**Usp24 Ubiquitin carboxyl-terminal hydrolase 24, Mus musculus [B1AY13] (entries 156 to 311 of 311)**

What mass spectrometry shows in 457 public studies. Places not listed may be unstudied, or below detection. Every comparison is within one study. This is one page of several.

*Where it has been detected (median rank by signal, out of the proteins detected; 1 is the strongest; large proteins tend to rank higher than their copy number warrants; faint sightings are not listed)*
- oocytes: no. 2400 of 3700 (3 studies, 1400 to 3000)
- nucleus accumbens: no. 2900 of 5400 (1 study)
- soleus muscle: no. 2800 of 4900 (4 studies, 2000 to 3000)
- cultured hippocampal neurons: no. 2600 of 4400 (1 study)
- femur: no. 3200 of 6200 (1 study)
- bone marrow inflammatory monocytes: no. 3300 of 6700 (1 study)
- intestinal organoids: no. 3000 of 5300 (2 studies, 2800 to 3200)
- left ventricle: no. 2900 of 4900 (4 studies, 2600 to 3100)
- dentate gyrus: no. 2900 of 4700 (1 study)
- Pfa1 cells: no. 2700 of 4100 (1 study)
- tendon: no. 2500 of 3600 (1 study)
- glomerulus: no. 2700 of 4200 (3 studies, 2000 to 3100)
- CLU177 cells: no. 2700 of 4100 (1 study)
- astrocytes: no. 3500 of 6800 (2 studies, 2700 to 4200)
- cultured microglia: no. 3500 of 7000 (1 study)
- ovary: no. 3500 of 6900 (2 studies)
- cancer-associated fibroblasts: no. 3200 of 5500 (1 study)
- sciatic nerve: no. 3600 of 7000 (3 studies, 2900 to 3800)
- blastocyst: no. 3000 of 5100 (2 studies, 2000 to 4100)
- pancreatic epithelial cells: no. 3100 of 5400 (1 study)
- Hoxb8 progenitor cells: no. 3000 of 4800 (1 study)
- pancreas: no. 3600 of 7000 (3 studies, 430 to 4600)
- glomerular endothelial cells: no. 2800 of 4000 (1 study)
- intestine: no. 3500 of 6200 (2 studies, 2600 to 4400)
- iKras PDAC cells: no. 3100 of 5100 (1 study)
- small intestine: no. 3400 of 6000 (2 studies)
- skin fibroblasts: no. 3200 of 5400 (1 study)
- gonadal white adipocytes: no. 3900 of 7600 (1 study)
- stomach: no. 3900 of 7700 (3 studies, 3300 to 4500)
- retina: no. 3900 of 7500 (2 studies, 2600 to 5300)
- calvaria: no. 3100 of 4600 (1 study)
- subcutaneous white adipose tissue: no. 3600 of 6100 (3 studies, 3400 to 4000)
- hepatoma cells: no. 4300 of 8600 (1 study)
- MII oocytes: no. 3400 of 5200 (2 studies, 3200 to 3600)
- primary myoblasts: no. 3600 of 6000 (1 study)
- calvarial osteoblasts: no. 3300 of 4800 (1 study)
- splenic red pulp macrophages: no. 3900 of 6400 (1 study)
- dorsal root ganglion: no. 4300 of 7900 (3 studies, 3400 to 4800)
- peritoneal macrophages: no. 4000 of 6800 (1 study)
- macrophages: no. 3600 of 5500 (2 studies, 3500 to 3800)
- lung adenocarcinoma cells: no. 3700 of 5500 (1 study)
- Hepa 1-6 cells: no. 4400 of 7800 (1 study)
- gonadal adipose tissue: no. 4000 of 6400 (1 study)
- CGR8 cells: no. 3900 of 6000 (1 study)
- large intestine: no. 4300 of 7300 (1 study)
- colon epithelium (Mus musculus with Citrobacter rodentium): no. 4000 of 6300 (1 study)
- pluripotent stem cells: no. 4400 of 7000 (1 study)
- thoracic aorta: no. 4700 of 7900 (1 study)
- hematopoietic progenitor cells: no. 4600 of 6600 (1 study)
- brain endothelial cells: no. 4800 of 7200 (1 study)
- pancreatic cancer cells: no. 4900 of 7100 (1 study)

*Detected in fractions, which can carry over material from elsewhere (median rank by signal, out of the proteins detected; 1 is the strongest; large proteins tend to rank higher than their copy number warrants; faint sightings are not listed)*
- gastrocnemius muscle, soluble fraction: no. 220 of 4300 (1 study)
- T-cell blasts, exosomes: no. 400 of 3500 (1 study)
- primary myoblasts, cytoplasm: no. 660 of 3800 (1 study)
- cerebral cortex, synaptoneurosomes: no. 1200 of 8600 (1 study)
- T-cell blasts, T-cell immunological synaptosomes: no. 760 of 3300 (1 study)
- MH-S cells, extracellular vesicles: no. 960 of 4300 (1 study)
- brain endothelial cells, extracellular vesicles: no. 1100 of 4900 (1 study)
- liver, cytoplasm: no. 1300 of 6600 (1 study)
- hippocampus, synaptosomes: no. 1200 of 5000 (1 study)
- embryonic stem cells, nucleus: no. 1200 of 4200 (1 study)
- heart left ventricle, soluble fraction: no. 1500 of 5500 (1 study)
- bone marrow, cytoplasm: no. 2100 of 8000 (1 study)

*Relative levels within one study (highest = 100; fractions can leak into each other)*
- right atrium 100, left atrium 91, right ventricle 50, left ventricle 31
- spleen 100, thymus 30
- bone marrow 100, spleen 93, brain 83, lung 73, down to large intestine 43
- paw skin 100, dorsal spinal cord 89, sciatic nerve 51, dorsal root ganglion 22
- fractions of 4T1 cells: large extracellular vesicles 100, 2800 g pellet 87, small extracellular vesicles 84, blebbisomes 56, down to motile vesicles 39

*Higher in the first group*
- decellularized extracellular matrix of colon from mice | DSS colitis day 10 vs healthy | 2.3x (n=5)
- mouse embryonic fibroblasts and early iPSC colonies during reprogramming with Yamanaka factors | day 3 vs day 0 of reprogramming, wild-type | 1.8x (n=3)
- mouse embryonic fibroblasts and early iPSC colonies during reprogramming with Yamanaka factors | day 3 vs day 0 of reprogramming, CYLD-deficient | 1.9x (n=3)
- mouse embryonic fibroblasts | 1.5 mM IMT (48 h) vs untreated control | 1.6x (n=4)
- neutrophils differentiated from mouse Hoxb8 cells for 4 days vs mouse Hoxb8 cell-derived progenitors, before differentiation | day 4 neutrophils vs day 0 progenitors, control cells | 1.8x (n=3)
- kidney of C57BL/6J mice | 4 weeks vs 1 week of age | 1.6x (n=10)
- mouse kidney medullary (KM) cells | ethanol vs untreated, in wild-type cells | quantified only in WT EtOH (n=3)
- liver of BALB/c nude mice | SEKI melanoma xenograft cachexia vs tumour-free controls, females | 1.5x (n=2)
- mouse NIH-3T3 fibroblasts | valinomycin vs vehicle | quantified only in Valinomycin (n=3)
- oocytes isolated from mouse ovaries | postnatal day 5 vs day 2 | 1.7x (n=6)
- sorted blood reticulocytes of mice | Maea conditional knockout vs wild type | 1.3x (n=3)
- sorted blood reticulocytes of mice | Maea conditional knockout (Vav1-Cre) vs wild type | 1.4x (n=2)

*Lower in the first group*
- B cells purified from lymph nodes of adult C57BL/6 mice | anti-CD40 + IL-4 (40 h) vs naive | 1.6x (n=3)
- B cells purified from lymph nodes of adult C57BL/6 mice | anti-IgM + IL-4 (40 h) vs naive | 1.5x (n=3)
- mouse C3H10T1/2 cells | Acly shRNA knockdown vs control | 1.7x (n=3)
- mouse Hepa1-6 hepatoma cells | 6-AN/Cys@ZIF-8 (24 h) vs untreated | 2x (n=4)
- cultured primary mouse mast cells | IgE and IL-4 vs untreated | 1.6x (n=4)
- CD11b-positive microglia isolated from cerebrum of mice | APP NL-G-F knock-in vs wild type, 12 months old | 2.1x (n=3)
- oocyte-like cells (mini-oocytes) induced in culture from mouse embryonic stem cells vs fully grown oocytes collected from ovaries of mice | 4F mini-oocytes (day 21) vs in vivo fully grown oocytes | 1.6x (n=3)
- oocyte-like cells (mini-oocytes) induced in culture from mouse embryonic stem cells vs fully grown oocytes collected from ovaries of mice | 8F mini-oocytes (day 21) vs in vivo fully grown oocytes | 1.6x (n=3)

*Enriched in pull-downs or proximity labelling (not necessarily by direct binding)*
- immunoprecipitates from adult mouse brain lysates | anti-Gαo immunoprecipitate (GDP-treated lysate) vs control IgG immunoprecipitate | quantified only in Gαo GDP (n=3)
- anti-FLAG pull-downs from Atg7 knockout mouse embryonic fibroblasts | ATG7(1) pull-down vs empty vector pull-down | quantified only in ATG7(1) bait (n=3)
- pull-downs with biotinylated peptides from sciatic nerve axoplasm of mice | R3 peptide pull-down vs A3 control peptide pull-down | quantified only in R3 peptide (n=3)
- streptavidin pull-downs of APEX2-biotinylated proteins from the striatum of adult mice with Anxa1-Cre-targeted dopamine axons | Anxa1-Cre APEX2 pull-down vs Cre-negative control, Lrrk2 G2019S vehicle | 9.5x (n=3)
- streptavidin pull-downs of APEX2-biotinylated proteins from the substantia nigra pars compacta of adult mice with Anxa1-Cre-targeted dopamine neurons | Anxa1-Cre APEX2 pull-down vs Cre-negative control, Lrrk2 G2019S vehicle | 5x (n=3)

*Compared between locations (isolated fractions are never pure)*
- extracellular vesicles from mouse 4T1 breast cancer cells | MoVes vs small EVs | 1.9x lower (n=3)
- extracellular vesicles from mouse 4T1 breast cancer cells | MoVes vs large EVs | 3x lower (n=3)
- Mus musculus | GFP-positive interneurons vs GFP-negative cells, both sham | 2.6x lower (n=6)
- Mus musculus | dorsal spinal cord vs dorsal root ganglia | 4x higher (n=6)
- heart tissue of mice | left atrium vs left ventricle | 2.9x higher (n=3)
- Mus musculus nuclear extract | lung vs liver, ZT7 | 1.9x lower (n=3)
- Mus musculus | podocytes vs endothelial cells | 1.9x higher (n=5)
- heart tissue of mice | right atrium vs right ventricle | 1.9x higher (n=3)
- Mus musculus T-cell blasts | TIS vs parental cell lysate | 4.1x higher (n=3)
- Mus musculus T-cell blasts | exosomes vs parental cell lysate | 2.1x lower (n=3)
- Mus musculus T-cell blasts | exosomes vs parental cell lysate | 22x higher (n=3)
- Mus musculus | thymus vs spleen | 3.8x lower (n=3)

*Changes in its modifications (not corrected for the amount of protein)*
- S1138 phosphorylation (B1AY13): mouse Ba/F3 cells expressing FLT3-ITD with the insertion in the tyrosine kinase domain | quizartinib (24 h) vs untreated | 83x higher (n=4)
- S1138 phosphorylation (B1AY13): liver of mice | long-acting glucagon analogue vs vehicle, chow diet | 2.5x lower (n=4)
- S1142 phosphorylation (B1AY13): mouse Ba/F3 pro-B cells expressing JAK2 | JAK2 V617F vs wild-type JAK2, both untreated | 3.5x lower (n=4)
- S1142 phosphorylation (B1AY13): mouse Ba/F3 pro-B cells expressing JAK2 | EPO vs untreated, wild-type JAK2 | 7.3x lower (n=4)
- S1143 phosphorylation (B1AY13): mouse Ba/F3 pro-B cells expressing JAK2 | JAK2 V617F vs wild-type JAK2, both untreated | 1.7x lower (n=4)
- S1152 and/or S1153 and/or S1157 phosphorylation (B1AY13): mouse Ba/F3 pro-B cells expressing JAK2 | JAK2 V617F vs wild-type JAK2, both untreated | 1.7x lower (n=4)
- S1296 phosphorylation (B1AY13): 3T3-L1 adipocytes differentiated in culture from fibroblasts | insulin stimulation vs no insulin, both untreated | 8.3x higher (n=4)
- S1296 phosphorylation (B1AY13): mouse 3T3-L1 adipocytes differentiated in culture | insulin (100 nM, 10 min) vs no insulin, in control cells | 5.8x higher (n=6)
- S1296 phosphorylation (B1AY13): mouse 3T3-L1 adipocytes differentiated in culture | insulin (100 nM, 10 min) vs no insulin, in dexamethasone-treated cells | 4.9x higher (n=4)
- S1296 phosphorylation (B1AY13): mouse 3T3-L1 adipocytes differentiated in culture | insulin (100 nM, 10 min) vs no insulin, in TNF-treated cells | 9.1x higher (n=4)
- S1296 phosphorylation (B1AY13): mouse 3T3-L1 adipocytes differentiated in culture | insulin (100 nM, 10 min) vs no insulin, in MPQ-treated cells | 6.5x higher (n=4); this study has 2 more such comparisons
- S1296 phosphorylation (B1AY13): mouse NIH3T3 cell clones stably expressing human Erk1 | day 3 vs day 1 after plating, Erk1 R84H | 2.9x lower (n=3)
- S1296 phosphorylation (B1AY13): isolated pancreatic islets of mice | norepinephrine (30 min) vs untreated | 1.4x lower (n=3)
- S1609 phosphorylation (B1AY13): cortex of 4-6 week-old mice | TrkC D240A;D242A knock-in vs wild type | 1.4x lower (n=4)
- S1923 phosphorylation (E9PV45): hippocampus of adult male C57BL/6N mice | pilocarpine-induced status epilepticus vs mock treatment, both 4 h after, diazepam given to both | 2.1x higher (n=4)
- S1940 phosphorylation (B1AY13): mouse Ba/F3 pro-B cells expressing JAK2 | ruxolitinib and EPO vs EPO alone, wild-type JAK2 | 1.9x lower (n=4)
- S2040 phosphorylation (B1AY13): mouse 3T3-L1 adipocytes differentiated in culture | insulin (100 nM, 10 min) vs no insulin, in antimycin A-treated cells | 2.4x higher (n=4)
- S2044 phosphorylation (B1AY13): mouse 3T3-L1 adipocytes differentiated in culture | dexamethasone vs untreated, both unstimulated | 1.6x lower (n=4)
- S2045 phosphorylation (E9PV45): quiescent primary lung fibroblasts from mice, grown to confluence in culture | 32 °C vs 37 °C, both in 350 mOsm/l medium | 1.3x higher (n=2)
- S2064 phosphorylation (B1AY13): mouse 3T3-L1 adipocytes differentiated in culture | dexamethasone vs untreated, both insulin-stimulated | 2.6x lower (n=4)
- S2074 phosphorylation (B1AY13): mouse 3T3-L1 adipocytes differentiated in culture | dexamethasone vs untreated, both insulin-stimulated | 2x lower (n=4)
- S2074 phosphorylation (B1AY13): mouse Ba/F3 pro-B cells expressing JAK2 | JAK2 V617F vs wild-type JAK2, both untreated | 2.5x higher (n=4)
- S2074 phosphorylation (B1AY13): liver of mice | long-acting glucagon analogue vs vehicle, chow diet | 2.9x lower (n=4)
- S2077 phosphorylation (B1AY13): mouse 3T3-L1 adipocytes differentiated in culture | chronic insulin vs untreated, both insulin-stimulated | 2.3x lower (n=4)
- S2077 phosphorylation (B1AY13): mouse Ba/F3 cells expressing FLT3-ITD with the insertion in the juxtamembrane domain | quizartinib (24 h) vs untreated | 3.5x higher (n=4)
- S2078 phosphorylation (B1AY13): mouse 3T3-L1 adipocytes differentiated in culture | chronic insulin vs untreated, both insulin-stimulated | 2.6x lower (n=4)
- S2078 phosphorylation (B1AY13): mouse 3T3-L1 adipocytes differentiated in culture | dexamethasone vs untreated, both insulin-stimulated | 1.7x lower (n=4)
- S2078 phosphorylation (B1AY13): mouse 3T3-L1 adipocytes differentiated in culture | TNF vs untreated, both insulin-stimulated | 2x lower (n=4)
- S2078 phosphorylation (B1AY13): mouse Ba/F3 pro-B cells expressing JAK2 | JAK2 V617F vs wild-type JAK2, both untreated | 2.6x higher (n=4)
- S2558 phosphorylation (B1AY13): mouse 3T3-L1 adipocytes differentiated in culture | insulin (100 nM, 10 min) vs no insulin, in control cells | 2.2x higher (n=6)
- S2558 phosphorylation (B1AY13): mouse 3T3-L1 adipocytes differentiated in culture | insulin (100 nM, 10 min) vs no insulin, in dexamethasone-treated cells | 2.1x higher (n=4)
- S2558 phosphorylation (B1AY13): mouse 3T3-L1 adipocytes differentiated in culture | insulin (100 nM, 10 min) vs no insulin, in MPQ-treated cells | 2.8x higher (n=4)
- S2558 phosphorylation (B1AY13): mouse 3T3-L1 adipocytes differentiated in culture | insulin (100 nM, 10 min) vs no insulin, in antimycin A-treated cells | 1.9x higher (n=4)
- S2558 phosphorylation (B1AY13): mouse 3T3-L1 adipocytes differentiated in culture | chronic insulin vs untreated, both insulin-stimulated | 1.6x lower (n=4)
- S2558 phosphorylation (B1AY13): mouse Ba/F3 pro-B cells expressing JAK2 | JAK2 V617F vs wild-type JAK2, both untreated | 1.9x higher (n=4)
- S2558 phosphorylation (B1AY13): mouse Ba/F3 pro-B cells expressing JAK2 V617F | Ybx1 shRNA knockdown vs non-targeting shRNA | 1.6x lower (n=4)
- S2558 phosphorylation (B1AY13): ULK1/ULK2 double knockout mouse embryonic fibroblasts | HBSS starvation (1 h) vs fed DMEM, in ULK1-re-expressing cells | 2x lower (n=5)
- S2599 phosphorylation (B1AY13): mouse 3T3-L1 adipocytes differentiated in culture | chronic insulin vs untreated, both insulin-stimulated | 2.5x lower (n=4)
- S2599 phosphorylation (B1AY13): mouse 3T3-L1 adipocytes differentiated in culture | dexamethasone vs untreated, both insulin-stimulated | 2.6x lower (n=4)
- S2601 phosphorylation (B1AY13): mouse 3T3-L1 adipocytes differentiated in culture | dexamethasone vs untreated, both insulin-stimulated | 2.6x lower (n=4)
- S2601 phosphorylation (B1AY13): mouse Ba/F3 pro-B cells expressing JAK2 V617F | Ybx1 shRNA knockdown vs non-targeting shRNA | 2.2x lower (n=4)
- S2601 phosphorylation (B1AY13): liver of mice | long-acting glucagon analogue vs vehicle, chow diet | 2.2x lower (n=4)
- S2602 phosphorylation (E9PV45): cultured hippocampal neurons from mouse embryos (DIV21) | high KCl (56 mM, 5 min) vs low KCl (5.6 mM, 5 min) | 1.4x lower (n=4)
- S62 phosphorylation (B1AY13): 3T3-L1 adipocytes differentiated in culture from fibroblasts | insulin stimulation vs no insulin, both untreated | 2x higher (n=4)
- S85 phosphorylation (B1AY13): mouse 3T3-L1 adipocytes differentiated in culture | insulin (100 nM, 10 min) vs no insulin, in control cells | quantified only in control insulin (n=6)
- S85 phosphorylation (B1AY13): mouse 3T3-L1 adipocytes differentiated in culture | chronic insulin vs untreated, both insulin-stimulated | 2.7x lower (n=4)
- S85 phosphorylation (B1AY13): mouse 3T3-L1 adipocytes differentiated in culture | TNF vs untreated, both insulin-stimulated | 1.7x lower (n=4)
- Y50 phosphorylation (B1AY13): mouse 3T3-L1 adipocytes differentiated in culture | insulin (100 nM, 10 min) vs no insulin, in control cells | 2.1x higher (n=6)
- Y50 phosphorylation (B1AY13): mouse 3T3-L1 adipocytes differentiated in culture | chronic insulin vs untreated, both insulin-stimulated | 1.7x lower (n=4)
- Y50 phosphorylation (B1AY13): mouse 3T3-L1 adipocytes differentiated in culture | TNF vs untreated, both insulin-stimulated | 1.6x lower (n=4)
- Y50 phosphorylation (B1AY13): mouse 3T3-L1 adipocytes differentiated in culture | antimycin A vs untreated, both insulin-stimulated | 1.7x lower (n=4)